## Uqcrc2 (Cytochrome b-c1 complex subunit 2, mitochondrial) in Rattus norvegicus

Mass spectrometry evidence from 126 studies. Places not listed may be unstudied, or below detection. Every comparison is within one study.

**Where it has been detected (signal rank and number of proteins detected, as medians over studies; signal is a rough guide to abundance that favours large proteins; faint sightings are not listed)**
left ventricle | no. 28 of 5400 (1 study)
heart ventricle | no. 27 of 2100 (1 study)
kidney tubules | no. 46 of 5900 (1 study)
right ventricle | no. 37 of 3200 (2 studies, 25 to 49)
right atrium | no. 59 of 5700 (1 study)
heart left ventricle | no. 46 of 3000 (6 studies, 32 to 73)
atrial cardiomyocytes | no. 60 of 4400 (1 study)
left atrium | no. 72 of 5600 (1 study)
cerebellum molecular layer | no. 71 of 5100 (1 study)
glomerulus | no. 80 of 6200 (1 study)
heart | no. 50 of 2100 (14 studies, middle half 37 to 67)
cerebellar white matter | no. 87 of 4900 (1 study)
spermatocytes | no. 95 of 4300 (1 study)
primary hepatocytes | no. 68 of 2200 (1 study)
medial prefrontal cortex | no. 99 of 4500 (1 study)
nucleus accumbens | no. 120 of 5900 (2 studies)
neocortex | no. 120 of 3300 (1 study)
hippocampus | no. 130 of 4000 (11 studies, middle half 100 to 140)
cardiomyocytes | no. 130 of 3500 (4 studies, 10 to 160)
trigeminal ganglion | no. 150 of 4800 (1 study)
spermatids | no. 140 of 4200 (1 study)
cochlea | no. 100 of 2000 (1 study)
medial amygdala | no. 150 of 4500 (1 study)
frontal cortex | no. 180 of 5800 (2 studies, 96 to 260)
Sertoli cells | no. 160 of 4400 (1 study)
spinal cord | no. 180 of 5500 (4 studies, 96 to 480)
cortical neurons | no. 140 of 3300 (2 studies, 140 to 150)
skeletal muscle | no. 130 of 2600 (2 studies, 96 to 160)
cultured neuronal cells | no. 220 of 6300 (1 study)
plantaris muscle | no. 94 of 1100 (1 study)
brain | no. 160 of 3200 (9 studies, middle half 100 to 180)
kidney | no. 180 of 4000 (6 studies, 150 to 240)
cerebral cortex | no. 190 of 3900 (1 study)
cardiomyocyte-neuron co-culture | no. 150 of 2500 (1 study)
gastrocnemius muscle | no. 62 of 400 (1 study)
submandibular gland | no. 220 of 4700 (1 study)
tibialis anterior muscle | no. 89 of 640 (1 study)
spinal dorsal horn | no. 140 of 1700 (1 study)
R28 cells | no. 240 of 4200 (1 study)
primitive heart tube | no. 320 of 7100 (1 study)
lateral septum | no. 230 of 3800 (1 study)
muscle | no. 150 of 1400 (1 study)
prostate | no. 250 of 3900 (1 study)
colon | no. 190 of 1800 (1 study)
ependymal cells | no. 160 of 1100 (1 study)
liver | no. 260 of 3000 (14 studies, middle half 210 to 420)
INS-1E cells | no. 400 of 6300 (2 studies, 300 to 510)
oligodendrocyte precursor cells | no. 320 of 3400 (1 study)
thymus | no. 360 of 3800 (1 study)
heart primordium | no. 540 of 7200 (1 study)
INS-1 cells | no. 480 of 5000 (1 study)
testis | no. 390 of 3000 (4 studies, 360 to 430)
visual cortex | no. 320 of 1900 (1 study)
cardiac fibroblasts | no. 400 of 2800 (1 study)
ovary | no. 390 of 2400 (1 study)
skin | no. 220 of 780 (1 study)
INS-1 832/13 cells | no. 460 of 3200 (1 study)
astrocytes | no. 520 of 3700 (1 study)
RCS cells | no. 520 of 3400 (1 study)
bone marrow mesenchymal stromal cells | no. 830 of 7300 (1 study)
PC12 cells | no. 580 of 3600 (1 study)
liver microtissues | no. 290 of 880 (1 study)
lung | no. 700 of 5100 (3 studies, 410 to 740)
tendon | no. 150 of 220 (1 study)
neurointermediate lobe of pituitary | no. 870 of 7400 (2 studies, 840 to 900)
blood | no. 380 of 1400 (1 study)
NR8383 cells | no. 780 of 3700 (2 studies, 670 to 900)
C6 cells | no. 460 of 1100 (2 studies, 300 to 620)
NR8383 macrophages | no. 550 of 1300 (1 study)
spleen | no. 880 of 2600 (1 study)
retina | no. 480 of 690 (1 study)
biotube graft | no. 960 of 1600 (1 study)

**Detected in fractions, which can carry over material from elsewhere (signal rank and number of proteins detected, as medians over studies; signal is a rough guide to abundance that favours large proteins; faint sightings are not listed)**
right ventricle, mitochondria | no. 14 of 2500 (1 study)
kidney, mitochondria | no. 22 of 810 (1 study)
heart, mitochondria | no. 22 of 790 (1 study)
liver, microsomes | no. 60 of 5400 (1 study)
INS-1E cells, nucleus | no. 94 of 9300 (1 study)
hippocampus, synaptosomes | no. 48 of 2100 (1 study)
prefrontal cortex, synaptosomes | no. 64 of 1800 (1 study)
frontal cortex, synaptosomes | no. 130 of 6700 (1 study)
cardiomyocytes, membranes and myofilaments | no. 69 of 1500 (1 study)
striatum, membranes | no. 94 of 2400 (1 study)
hippocampus, synaptoneurosomes | no. 170 of 3800 (1 study)
L6 myoblasts, membranes | no. 220 of 6200 (1 study)
INS-1E cells, membranes | no. 410 of 9300 (1 study)
cultured neurons, membranes | no. 220 of 2300 (1 study)
spermatids, manchette | no. 220 of 1700 (1 study)
PC12 cells, culture medium | no. 360 of 1200 (1 study)

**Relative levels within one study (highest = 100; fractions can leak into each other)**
left ventricle 100, right ventricle 70, right atrium 38, left atrium 28
heart 100, skeletal muscle 52, brain 28, kidney 22, down to spleen 2
kidney 100, skeletal muscle 89, testis 28, lung 13
brain 100, kidney 94, liver 50, testis 44
fractions of INS-1E cells: nucleus 100, membranes 15, whole 11, cytoplasm 1

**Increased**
7-day myotubes vs undifferentiated myoblasts — membrane-enriched fraction of rat L6 myoblast cell line differentiated into myotubes — 1.3× (n=3)

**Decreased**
VAMP7 knockout vs wild type — secreted proteins in the culture medium of rat PC12 cells — 6.1× (n=3)

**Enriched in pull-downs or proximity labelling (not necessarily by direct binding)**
AKAP2 immunoprecipitation vs control IgG — anti-AKAP2 immunoprecipitations from primary rat cardiac fibroblasts — 31× (n=3)

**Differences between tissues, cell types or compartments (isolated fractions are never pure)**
brain vs liver — Rattus norvegicus — 2× higher (n=3)
C6 glioma cells vs astrocytes — Rattus norvegicus — 1.5× higher (n=11)
cardiac fibroblasts vs cardiomyocytes — Rattus norvegicus — 4.4× lower (n=3)
defect callus with scaffold vs contralateral bone, diabetic rats, 21 days — femoral bone tissue of rats — 1.5× higher (n=4)
cytoplasm vs total lysate — Rattus norvegicus INS-1E cells — 100× lower (n=3)
nucleus vs total lysate — Rattus norvegicus INS-1E cells — 8.5× higher (n=3)
kidney vs lung — Rattus norvegicus — 7.4× higher (n=8, technical repeats)
kidney vs liver — Rattus norvegicus — 1.7× higher (n=3)
tubules vs glomeruli, after ex vivo perifusion — Rattus norvegicus — 2.6× higher (n=3)
left atrium vs left ventricle — heart tissue of rats — 3.4× lower (n=3)
liver vs brain — Rattus norvegicus — 2.5× lower (n=8, technical repeats)
lung vs kidney — Rattus norvegicus — 8× lower (n=4)
skeletal muscle vs liver, both fresh frozen — Rattus norvegicus — 5.8× higher (n=4)
right atrium vs right ventricle — heart tissue of rats — 1.9× lower (n=3)
testis vs kidney — Rattus norvegicus — 3.4× lower (n=4)